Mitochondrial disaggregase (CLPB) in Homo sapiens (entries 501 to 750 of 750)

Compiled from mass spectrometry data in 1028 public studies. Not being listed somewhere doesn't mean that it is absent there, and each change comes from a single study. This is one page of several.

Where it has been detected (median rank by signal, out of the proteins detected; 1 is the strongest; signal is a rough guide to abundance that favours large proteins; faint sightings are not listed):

- AGS cells — rank 2800 of 5300 (3 studies, 2700 to 3300)
- AMO-1 cells — rank 2400 of 3900 (2 studies, 1400 to 3400)
- keratinocytes — rank 2500 of 4200 (5 studies, 2100 to 2800)
- MOLT-16 cells — rank 2200 of 3400 (1 study)
- neuroblastoma cells — rank 2400 of 3800 (1 study)
- ovarian tumor — rank 3300 of 7300 (3 studies, 2400 to 3300)
- telencephalic organoids — rank 3000 of 5900 (1 study)
- MDA-MB-231-LM2 cells — rank 2900 of 5600 (1 study)
- testis — rank 2900 of 5700 (1 study)
- PEER cells — rank 2300 of 3400 (1 study)
- NCI-H1650 cells — rank 2300 of 3300 (1 study)
- dermal microvascular endothelial cells — rank 3200 of 6700 (2 studies, 2000 to 4400)
- KARPAS-45 cells — rank 2300 of 3400 (1 study)
- DLD-1 cells — rank 2400 of 3800 (9 studies, middle half 1900 to 2600)
- KGN cells — rank 2600 of 4600 (2 studies, 2500 to 2700)
- HPB-ALL cells — rank 2200 of 3200 (1 study)
- C3A cells — rank 2300 of 3400 (1 study)
- lung endothelial cells — rank 3600 of 8500 (1 study)
- A673 cells — rank 3000 of 5900 (2 studies, 2800 to 3300)
- iPSC-derived astrocytes — rank 3200 of 6800 (4 studies, 1300 to 4500)
- peripheral blood leukocytes — rank 2500 of 4100 (1 study)
- JJN-3 cells — rank 3600 of 8400 (1 study)
- paraganglioma — rank 2300 of 3500 (1 study)
- Ewing sarcoma xenograft tumors (Homo sapiens with Mus musculus) — rank 3000 of 5600 (1 study)
- ovarian clear cell carcinoma cells — rank 3100 of 6100 (1 study)
- LOUCY cells — rank 2400 of 3600 (1 study)
- melanoma — rank 3400 of 7400 (2 studies, 3200 to 3700)
- SK-OV-3 cells — rank 2800 of 4900 (1 study)
- HFF-1 cells — rank 3400 of 7200 (2 studies, 2500 to 4200)
- cerebral organoids — rank 3200 of 6500 (6 studies, 2100 to 4000)
- rectal cancer — rank 2500 of 4000 (1 study)
- bronchoalveolar lavage fluid — rank 2700 of 4600 (1 study)
- right atrial appendage — rank 2500 of 3900 (1 study)
- NBL-S cells — rank 2500 of 3900 (1 study)
- organotypic epidermis — rank 3300 of 6700 (1 study)
- BJ-5ta cells — rank 3200 of 6400 (1 study)
- QH cells — rank 2400 of 3500 (1 study)
- dentate gyrus — rank 2800 of 4900 (1 study)
- skin tumor — rank 3300 of 6500 (1 study)
- bile duct — rank 2800 of 4600 (1 study)
- stem cell-derived cerebral organoids — rank 3000 of 5600 (1 study)
- AC16 cells (Homo sapiens with Severe acute respiratory syndrome coronavirus 2) — rank 2700 of 4400 (1 study)
- limbal epithelial stem cells — rank 2600 of 4100 (1 study)
- SeAx cells — rank 2400 of 3500 (1 study)
- pluripotent stem cell-derived neurons — rank 2600 of 4100 (1 study)
- HPAC cells — rank 3200 of 6100 (1 study)
- monocyte-derived mature dendritic cells — rank 2600 of 3900 (1 study)
- monocyte-derived mature dendritic cells (Homo sapiens with Human alphaherpesvirus 2) — rank 2600 of 3900 (1 study)
- brain endothelial cells — rank 3800 of 8500 (1 study)
- colon mucosa — rank 2900 of 4900 (1 study)
- C-28/I2 cells — rank 2600 of 3800 (1 study)
- MAST109 cells — rank 3900 of 8700 (1 study)
- colon cancer cells — rank 3300 of 6100 (1 study)
- monocyte-derived mature dendritic cells (Homo sapiens with Human alphaherpesvirus 1) — rank 2600 of 3900 (1 study)
- synovial fibroblasts — rank 3200 of 6000 (1 study)
- Mast97 cells — rank 3900 of 8700 (1 study)
- stem cell-derived cardiomyocyte aggregates — rank 2600 of 4000 (1 study)
- fibroblasts (Homo sapiens with Murine respirovirus) — rank 3600 of 7300 (1 study)
- blood outgrowth endothelial cells — rank 3800 of 8300 (1 study)
- KCNR cells — rank 3900 of 8700 (1 study)
- iPSC-derived midbrain dopaminergic neurons — rank 3500 of 6800 (2 studies, 3300 to 3600)
- bone marrow stromal stem cells — rank 2600 of 3700 (1 study)
- skin fibroblasts — rank 2800 of 4300 (4 studies, 2100 to 4900)
- BT40 cells — rank 2900 of 4600 (1 study)
- colon — rank 2800 of 4400 (3 studies, 2100 to 3200)
- HCC1937 cells — rank 2700 of 4100 (1 study)
- patient-derived tumoroids — rank 3500 of 6600 (1 study)
- cardiac endothelial cells — rank 3900 of 8400 (1 study)
- diffuse intrinsic pontine glioma cells — rank 2700 of 4100 (1 study)
- iPSC-derived cardiac cells — rank 3500 of 6800 (1 study)
- liver endothelial cells — rank 4000 of 8400 (1 study)
- dermal fibroblasts — rank 3300 of 5800 (6 studies, 2300 to 4300)
- articular chondrocytes — rank 3700 of 7200 (1 study)
- CD4+CCR6+ T cells — rank 3100 of 5000 (1 study)
- mammary epithelial and breast cancer cell lines — rank 2800 of 4300 (1 study)
- T2 cells — rank 3000 of 4700 (1 study)
- AsPC-1 cells — rank 3600 of 6700 (1 study)
- transplanted colon organoids — rank 3600 of 6700 (1 study)
- colon goblet cells — rank 3600 of 6800 (1 study)
- pelvis — rank 3200 of 5400 (1 study)
- breast — rank 3600 of 6600 (2 studies, 2600 to 4500)
- HBEC3-KT cells — rank 3000 of 4600 (1 study)
- skin — rank 3100 of 5000 (2 studies, 3000 to 3300)
- jejunal enteroids — rank 3600 of 6700 (1 study)
- HCT-15 cells — rank 3400 of 5900 (2 studies, 2900 to 3900)
- HFFF-TERT fibroblasts (Homo sapiens with human cytomegalovirus) — rank 3400 of 5800 (1 study)
- vertebra bone marrow — rank 3300 of 5400 (1 study)
- esophagus — rank 3500 of 5900 (2 studies, 3200 to 3700)
- SKOV3-IP1 cells — rank 3600 of 6300 (1 study)
- medulloblastoma tumor — rank 4100 of 8300 (1 study)
- pleura — rank 3400 of 5500 (1 study)
- colorectal tumor — rank 3600 of 6100 (3 studies, 2700 to 3600)
- thoracic aorta — rank 3800 of 6800 (1 study)
- high-grade glioma — rank 3100 of 4600 (1 study)
- SK-MEL-239 cells — rank 3100 of 4700 (1 study)
- bone marrow mesenchymal stromal cells — rank 3500 of 5800 (1 study)
- aortic endothelial cells — rank 4300 of 8600 (1 study)
- pelvis bone marrow — rank 3500 of 5500 (1 study)
- low-grade serous ovarian carcinoma cell lines — rank 3700 of 5500 (1 study)
- skull — rank 3600 of 5100 (1 study)
- vertebra — rank 3800 of 5700 (1 study)
- naive T cells — rank 3700 of 5400 (1 study)
- RCC4 cells — rank 4100 of 6300 (1 study)
- cultured adipocytes — rank 4000 of 6000 (1 study)
- choroid plexus organoids — rank 4100 of 6300 (1 study)
- jejunal mucosa — rank 4300 of 6400 (1 study)
- jejunal enterocytes — rank 4300 of 6200 (1 study)
- A-498 cells — rank 4800 of 7400 (1 study)

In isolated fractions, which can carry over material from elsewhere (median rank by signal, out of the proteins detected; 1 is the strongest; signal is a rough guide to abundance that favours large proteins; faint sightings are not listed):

- cerebral cortex, microvessels — rank 190 of 6100 (1 study)
- HEK293T cells, mitochondria — rank 240 of 2800 (3 studies, 230 to 450)
- K562 cells, mitochondria — rank 260 of 3100 (1 study)
- PC-3 cells, membranes — rank 350 of 4600 (1 study)
- U2OS cells, mitochondria — rank 260 of 2100 (1 study)
- HAP1 cells, mitochondria — rank 320 of 2700 (1 study)
- HEK293 cells, mitochondria — rank 420 of 3100 (6 studies, 160 to 800)
- HEK293 cells, polysome fractions 9-10 — rank 400 of 2900 (1 study)
- metastatic melanoma tissue, extracellular vesicles — rank 620 of 6000 (1 study)
- glioblastoma cells, mitochondria-associated membranes — rank 990 of 7500 (1 study)
- HEK293 cells, nucleoplasm — rank 780 of 3700 (2 studies, 710 to 840)
- HCT116 cells, nucleus — rank 900 of 4700 (1 study)
- HCT116 cells, mitochondria — rank 720 of 2700 (1 study)
- fibroblasts, organelles — rank 1200 of 6700 (1 study)
- neuroblastoma xenograft, plasma membrane — rank 1100 of 4500 (1 study)
- K562 cells, NP-40-soluble fraction — rank 1200 of 5400 (1 study)
- fibroblasts, organelles (Homo sapiens with Murine respirovirus) — rank 1300 of 6700 (1 study)
- HEK293 cells, soluble fraction — rank 1100 of 4300 (1 study)
- U2OS cells, mitochondria-enriched membranes — rank 1100 of 3900 (1 study)
- fibroblasts, nucleus — rank 1600 of 6600 (1 study)
- MDA-MB-231 cells, membranes — rank 1300 of 4300 (1 study)
- fibroblasts, nucleus (Homo sapiens with Murine respirovirus) — rank 1600 of 6600 (1 study)
- Huh7 cells, cytoplasm — rank 1500 of 5700 (1 study)
- cerebral cortex, synaptoneurosomes — rank 1600 of 5400 (1 study)
- HEK293T cells, microsomes — rank 1800 of 6400 (1 study)

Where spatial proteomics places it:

- mitochondrion — U2OS cells, NCI-H1568 cells, NCI-H1975 cells, NCI-H2009 cells, Flp-In 293 cells, MRC-5 cells, fibroblasts, HFFF2 cells, liver, HEK293 cells, SGBS adipocytes, THP-1 cells, iPSC-CMs, CFBE41o- cells, A549 cells

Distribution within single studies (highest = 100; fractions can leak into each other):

- HCC1419 cells 100, MCF7 cells 81, SUM149PT cells 65, HCC38 cells 65, down to HCC1143 cells 50
- RKO cells 100, HT-29 cells 77, induced pluripotent stem cells 39
- ME-1 cells 100, OCI-AML2 cells 88, PL-21 cells 80, MM6 cells 71, down to THP-1 cells 36
- TT cells 100, SU.86.86 cells 94, KYSE-270 cells 77, COR-L24 cells 29
- HEK293T cells 100, Jurkat cells 83, CAL-33 cells 46, SK-N-AS cells 31
- HEK293T cells 100, U2OS cells 57, HCT116 cells 55, RPE1 cells 46
- SNU-387 cells 100, HuH-1 cells 96, PLC/PRF/5 cells 85, HuH-6 cells 67, down to HLF cells 40
- NCI-H1975 cells 100, Jurkat cells 90, BLM cells 87, MCF7 cells 78, down to A431 cells 28
- PANC-1 cells 100, SW1990 cells 81, MIA PaCa-2 cells 47, Panc 10.05 cells 43, down to AsPC-1 cells 29
- SNU-387 cells 100, HuH-1 cells 97, PLC/PRF/5 cells 85, Huh-6 cells 68, down to HLF cells 40
- KURAMOCHI cells 100, CaOV3 cells 84, A2780 cells 71, NIH:OVCAR-3 cells 65, down to SK-OV-3 cells 46
- fractions of HEK293T cells: whole 100, REEP5-positive ER membrane vesicles 48, microsomes 47
- fractions of HEK293T cells: whole 100, SEC61b-positive ER membrane vesicles 45, microsomes 41
- fractions of MDA-MB-231 cells: motile vesicles 100, blebbisomes 60, large extracellular vesicles 22, small extracellular vesicles 4

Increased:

- 22Rv1 prostate cancer cells vs benign RWPE-1 cells, both in MEM, in human 22Rv1 prostate cancer cells vs human RWPE-1 benign prostate epithelial cells: 2.5x (n=3)
- EBV infection (4 days) vs uninfected, in primary B cells isolated from human peripheral blood and cultured: 1.4x (n=3)
- adipogenic differentiation (14 days) vs undifferentiated, in human bone marrow-derived mesenchymal stromal cells expanded in culture: 3.3x (n=5)
- STM METTL3 inhibitor vs DMSO, in cultured human cells: 1.3x (n=4)
- 90 days of differentiation vs undifferentiated stem cells, in human neocortex-derived neuroepithelial stem cell cultures: 1.5x (n=3)
- rosiglitazone vs solvent control, in adipocytes differentiated in culture from stromal vascular fraction cells of human subcutaneous adipose tissue: 3.2x (n=7)
- USP18 knockout vs wild type, both treated with IFN, in human HAP1 cells: 2x (n=3)
- chronic heat stress 39 °C for 4 days vs 37 °C, wild type, in human HEK293T cells: 2x (n=3)
- 10-fold excess cysteine vs complete medium (24 h), in human HEK293T cells: 1.7x (n=4)
- day 1 vs day 0 of neuronal differentiation, in H9 human embryonic stem cells differentiating into induced neurons by NGN2 induction: 1.4x (n=2)
- day 2 vs day 0 of neuronal differentiation, in H9 human embryonic stem cells differentiating into induced neurons by NGN2 induction: 1.4x (n=2)
- ATG12 knockout vs wild type, in day-12 induced neurons derived from human H9 embryonic stem cells: 1.3x (n=3)
- iPSC 201B7 vs parental dermal fibroblasts, in human induced pluripotent stem cells 201B7 vs human dermal fibroblasts HDF1388 in culture: 1.7x (n=3)
- day 60 vs day 5 of maturation, wild type, in human iPSC-derived cardiomyocytes: 3.1x (n=3)
- day 60 vs day 5 of maturation, cTnC D65A mutant, in human iPSC-derived cardiomyocytes: 4.5x (n=3)
- day 17 of differentiation vs day 0 iPSCs, in human Ff-I01 iPSCs differentiated into hepatocyte-like cells in 2D culture: 2x (n=2)
- day 21 of differentiation vs day 0 iPSCs, in human Ff-I01 iPSCs differentiated into hepatocyte-like cells in 2D culture: 1.6x (n=3)
- chronic BRAF-inhibitor resistant vs parental, both DMSO-treated, in human K029A melanoma cells: 1.7x (n=3)
- LNCaP prostate cancer cells vs benign RWPE-1 cells, both in MEM, in human LNCaP prostate cancer cells vs human RWPE-1 benign prostate epithelial cells: 2.5x (n=3)
- co-culture with neural progenitor cells vs spheroids alone, in human MCF-7 breast cancer cells FACS-sorted from 3D spheroids: 1.3x (n=4)
- palbociclib (7 days) vs DMSO, in serum-containing medium, in human MDA-MB-231 breast cancer cells: 1.3x (n=2)
- palbociclib (7 days) vs DMSO, serum-free medium for the last 24 h, in human MDA-MB-231 breast cancer cells: 1.4x (n=3)
- day 59 duct-like organoids vs day 13 pancreatic progenitors, in pancreatic cells differentiated in vitro from human embryonic stem cell line HUES8: 1.4x (n=3)
- retinoic acid in 10% FBS for 6 days vs undifferentiated, in human SH-SY5Y neuroblastoma cells: 1.6x (n=3)
- 500 nM decitabine vs untreated, in human SKOV3-IP1 ovarian cancer cells: 1.7x (n=3)
- chronic vs acute stimulation at day 8, in in vitro stimulated primary human T cells: 1.7x (n=3)
- TBXT-inhibiting DARPin D4 vs control DARPin E3_5, both with non-targeting sgRNA, in human UM-Chor1 chordoma cells expressing Cas9: 1.7x (n=3)
- TBXT-inhibiting DARPin D4 vs control DARPin E3_5, both with IGFBP3 knockout, in human UM-Chor1 chordoma cells expressing Cas9: 1.6x (n=3)

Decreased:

- prototypic OROV BeAn infection vs mock, in brain organoids derived from human induced pluripotent stem cells: 1.7x (n=3)
- BT-549 triple-negative breast cancer cells vs non-tumorigenic MCF-10A cells, in human BT-549 breast cancer cells vs human MCF-10A breast epithelial cells: 1.9x (n=9)
- neoplastic parenchyma vs histologically healthy acinar parenchyma, in microdissected parenchymal regions of pancreas from pancreatic ductal adenocarcinoma patients: 1.7x (n=9)
- heat shock vs control, in crude chromatin fraction of human HEK293 cells: 1.7x (n=3)
- heat shock followed by recovery vs control, in crude chromatin fraction of human HEK293 cells: 1.6x (n=3)
- MLN4924 vs DMSO in cysteine-free medium, in human HEK293T cells: 1.5x (n=4)
- day 7 vs day 0 of differentiation, in human imBMEP-A immortalized bone marrow erythroid progenitor cells: 1.9x (n=8)
- day 15 of differentiation vs day 0, wild type, in human LUHMES cells differentiated towards neurons in culture: 1.9x (n=3)
- long-term estrogen-deprived (LTED) vs parental, both serum-starved and unstimulated, in human MCF7 breast cancer cells: 1.5x (n=3)
- long-term estrogen deprivation vs parental regular medium, in human MCF7 breast cancer cells: 1.5x (n=3)
- MDA-MB-231 triple-negative breast cancer cells vs non-tumorigenic MCF-10A cells, in human MDA-MB-231 breast cancer cells vs human MCF-10A breast epithelial cells: 2.1x (n=9)
- doxycycline-induced CDS2 knockout vs DMSO vehicle, in human OMM2.5 uveal melanoma cells expressing Cas9 with a doxycycline-inducible CDS2 sgRNA: 1.4x (n=3)
- pancreatoblastoma vs normal, in formalin-fixed paraffin-embedded pancreas tissue from people: 2.2x (n=9)
- doxycycline-induced EWSR1-FLI1 knockdown vs untreated, in human RD-ES Ewing sarcoma cells with doxycycline-inducible EWSR1-FLI1 shRNA: 1.5x (n=3)
- SW620 vs SW480 cells, in human SW620 colorectal adenocarcinoma cells vs human SW480 colorectal adenocarcinoma cells: 1.7x (n=3)
- Sertoli cell only syndrome vs obstructive azoospermia with normal spermatogenesis, in formalin-fixed paraffin-embedded testis biopsies from men with azoospermia: 3.1x (n=9)
- Semliki Forest virus infection vs mock, in human THP-1 cells: 1.8x (n=4)
- DON plus prostratin vs untreated, in human U937 promonocytic cells: 1.3x (n=3)

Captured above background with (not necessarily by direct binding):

- FLAG-AK2 pull-down vs empty vector pull-down, both SDA crosslinked in cells, in anti-FLAG pull-downs from human 293 cells transfected with FLAG-AK2 vs anti-FLAG pull-downs from human 293 cells transfected with empty vector: 6.6x (n=3)
- FLAG-SPSB1 pull-down vs empty vector pull-down, in anti-FLAG pull-downs from human 293FT cells: quantified only in SPSB1 bait (n=4)
- anti-PP4C vs IgG, control shRNA, in immunoprecipitates from human 59M ovarian cancer cells: quantified only in ctrl PP4C IP (n=3)
- 3xFLAG-AMBRA1 pull-down vs 3xFLAG alone, both with pevonedistat, in anti-FLAG pull-downs from human BT-12 atypical teratoid rhabdoid tumor cells: 2.3x (n=5)
- 3xFLAG-AMBRA1 pull-down vs 3xFLAG alone, both with pevonedistat, in anti-FLAG pull-downs from human BT-16 atypical teratoid rhabdoid tumor cells: 4.2x (n=5)
- StcE E447D pull-down vs unenriched lysate, in StcE E447D mucin pull-downs from human Capan-2 pancreatic cancer cell lysate vs human Capan-2 pancreatic cancer cell lysate: 26x (n=3)
- 3xFLAG-AMBRA1 pull-down vs 3xFLAG alone, both with pevonedistat, in anti-FLAG pull-downs from human CHLA-266 atypical teratoid rhabdoid tumor cells: 5.1x (n=5)
- RP11-433J24.5 microprotein pull-down vs FLAG control, in anti-FLAG pull-downs from human cells expressing FLAG-tagged constructs: 2.8x (n=3)
- COA7-Flag pull-down vs wild-type control pull-down, galactose medium, in anti-FLAG pull-downs from DSP cross-linked human cultured cells: 10x (n=3)
- COA7-Flag pull-down vs wild-type control, Triton X-100, in anti-FLAG pull-downs from human cultured cells: 8x (n=3)
- PHB2-BirA*-Flag pull-down vs BirA*-Flag alone, in streptavidin pull-downs from human cultured cells expressing BirA*-Flag fusions: 360x (n=3)
- PIH1D1 BioID vs EGFP BioID, with FBS, in streptavidin pull-downs of BioID-labelled proteins from human Flp-In T-REx 293 cells: quantified only in PIH1D1 FBS (n=3)
- PB2-FLAG virus pull-down vs untagged virus pull-down, in wild-type cells, in anti-FLAG pull-downs from human haploid cells infected with influenza A/PR8 virus: 3x (n=9)
- CLPB-BioID2 pull-down vs control, in streptavidin pull-downs of mitochondrial fractions from human HEK293 cells stably expressing BioID2 fusions, incubated with biotin: 710x
- wild-type iRhom2-3xHA pull-down vs GFP control, in anti-HA immunoprecipitates from human HEK293 cells stably expressing GFP or HA-tagged mouse iRhom2: quantified only in wild-type iRhom2 (n=3)
- SH-SZT2 pull-down (starved) vs SH-GFP pull-down, in anti-Strep pull-downs from human HEK293 Flp-In T-REx cells inducibly expressing SH-tagged bait: 11x (n=6)
- FLAG-TOM20 pull-down vs control pull-down, in anti-FLAG pull-downs of mitochondria from human HEK293 Flp-In T-REx cells: 3.5x (n=4)
- CPOX-HA pull-down vs mock, in anti-HA pull-downs from human HEK293 cells: quantified only in CPOX-HA (n=4)
- GTPBP5::FLAG pull-down vs control HEK293T FLAG pull-down, in anti-FLAG pull-downs from mitochondria of human HEK293T Flp-In T-REx cells: 3.1x (n=2)
- TurboID::SQSTM1 pull-down vs TurboID alone, in streptavidin pull-downs of biotinylated proteins from human HEK-293T cells transduced with lentiviral constructs: 3.1x (n=4)
- TOMM22-FLAG pull-down vs empty vector pull-down, in anti-FLAG pull-downs from mitochondria of human HEK293T cells: 3.4x (n=4)
- TOMM22-FLAG pull-down vs empty vector pull-down, both after tBu-PhoX crosslinking, in anti-FLAG pull-downs from mitochondria of human HEK293T cells: 2.6x (n=5)
- SunTag-tagged PFN1 C71G vs untagged PFN1 C71G, in streptavidin pull-downs from methanol-fixed human HEK293T cells expressing profilin 1 variants, labelled in trans with antibody-APEX2: 7.8x (n=3)
- SunTag-tagged PFN1 M114T vs untagged PFN1 M114T, in streptavidin pull-downs from methanol-fixed human HEK293T cells expressing profilin 1 variants, labelled in trans with antibody-APEX2: 20x (n=3)
- AFG3L2-His pull-down vs cells without His-tagged bait, in anti-His pull-downs from human HEK293T Flp-In T-REx cells after DSP cross-linking and digitonin lysis: 4.5x (n=4)
- AFG3L2 E408Q-His pull-down vs cells without His-tagged bait, in anti-His pull-downs from human HEK293T Flp-In T-REx cells after DSP cross-linking and digitonin lysis: 4x (n=4)
- double-stranded DNA oligomer 033 pull-down vs beads only, in lysates of interferon-treated, differentiated HBV-replicating HepG2H1.3 cells, pulled down with streptavidin beads: 2.8x (n=4)
- double-stranded DNA oligomer 034 pull-down vs beads only, in lysates of interferon-treated, differentiated HBV-replicating HepG2H1.3 cells, pulled down with streptavidin beads: 3.1x (n=4)
- EV RNA-tagged pull-down vs control, 3 h co-incubation, in RNA-binding protein pull-downs from human Jurkat T cells co-incubated with EVs from RBE cells: 3.6x (n=3)
- EV RNA-tagged pull-down vs control, 5 h co-incubation, in RNA-binding protein pull-downs from human Jurkat T cells co-incubated with EVs from RBE cells: 5.4x (n=3)
- StcE E447D pull-down vs unenriched lysate, in StcE E447D mucin pull-downs from human K562 leukemia cell lysate vs human K562 leukemia cell lysate: 26x (n=3)
- 5' triphosphate ssRNA vs 5' hydroxyl ssRNA, in nucleic acid affinity pull-downs from lysates of human THP-1 cells: 4700x (n=3)
- 5' cap0 dsRNA vs 5' hydroxyl dsRNA, in nucleic acid affinity pull-downs from lysates of human THP-1 cells: quantified only in dsRNA-CAP0 (n=4)

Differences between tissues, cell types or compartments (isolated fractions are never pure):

- density fraction 7 (mitochondria-enriched EVs) vs fraction 4 (endo-lysosomal-enriched EVs), in extracellular vesicles isolated by density gradient from postmortem brain tissue of individuals with Alzheimer's disease: 4.8x higher (n=8)
- membrane/organelle fraction vs cytosol, resting cells, in Homo sapiens CD4+ T cells: 3.7x higher (n=3)
- fibroblasts vs iPSCs, in Homo sapiens: 1.4x lower (n=3)
- foreskin fibroblasts vs H9 embryonic stem cells, in Homo sapiens: 1.3x lower (n=3)
- microsomes vs cell lysate, in human HEK293T cells expressing cleavable epitope-tagged REEP5: 2.2x lower (n=3)
- microsomes vs cell lysate, in human HEK293T cells expressing cleavable epitope-tagged SEC61b: 2.5x lower (n=3)
- HT-29 cells vs iPSCs, in Homo sapiens: 1.9x higher (n=3)
- hiPS cells vs HEK293 cells, both carrying inducible KRAB-dCas9, in Homo sapiens: 3.2x lower (n=3)
- 30,000 g pellet vs 10,000 g pellet, in extracellular vesicles from conditioned medium of human Jurkat cells: 2.7x lower (n=3)
- 100,000 g pellet vs 10,000 g pellet, in extracellular vesicles from conditioned medium of human Jurkat cells: 2.3x lower (n=3)
- KURAMOCHI vs OVSAHO cells, in Homo sapiens: 1.6x higher (n=6)
- KURAMOCHI vs NIHOVCAR3 cells, in Homo sapiens: 1.5x higher (n=6)
- low-density vs normal-density neutrophils, both from G-CSF-treated donors, in Homo sapiens: 8.9x higher (n=6)
- MCF-7 vs HEK293 cells, in Homo sapiens: 1.9x higher (n=3)
- MoVes vs small EVs, in extracellular vesicles from human MDA-MB-231 breast cancer cells: 23x higher (n=3)
- hSYN1::dTomato+ neurons vs SOX2::EGFP+ progenitors at day 60, in Homo sapiens: 1.3x higher (n=3)
- hSYN1::dTomato+ neurons vs SOX2::EGFP+ progenitors at day 90, in Homo sapiens: 1.3x higher (n=3)
- PC3 vs 22RV1 cells, both vehicle controls in full medium, in Homo sapiens: 2.3x higher (n=2)
- RKO cells vs iPSCs, in Homo sapiens: 2.5x higher (n=3)
- SCC-25 cells vs HSC-6 cells, in Homo sapiens: 1.8x higher (n=3)
- subacromial bursa vs supraspinatus tendon, in Homo sapiens: 1.4x higher (n=7)

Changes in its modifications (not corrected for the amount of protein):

- K441 acetylation (Q9H078): HDAC3 knockout with catalytically inactive HDAC3 vs wild type, in human HAP1 cells: 1.4x lower (n=3)
- K541 acetylation (Q9H078): HDAC3 knockout with catalytically inactive HDAC3 vs wild type, in human HAP1 cells: 1.4x lower (n=3)